## Flavobacterium johnsoniae kgd oxoglutarate dehydrogenase (succinyl-transferring)

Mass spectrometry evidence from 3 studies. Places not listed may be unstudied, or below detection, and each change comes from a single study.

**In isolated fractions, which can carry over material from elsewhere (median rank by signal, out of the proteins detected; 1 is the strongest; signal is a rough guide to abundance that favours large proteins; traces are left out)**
cultured cells, soluble fraction; #16 of 2400 (1 study)
cultured cells, culture medium; #73 of 1200 (1 study)
cultured cells, membranes; #97 of 1700 (2 studies, 80 to 110)
cultured cells, outer membrane; #250 of 1800 (1 study)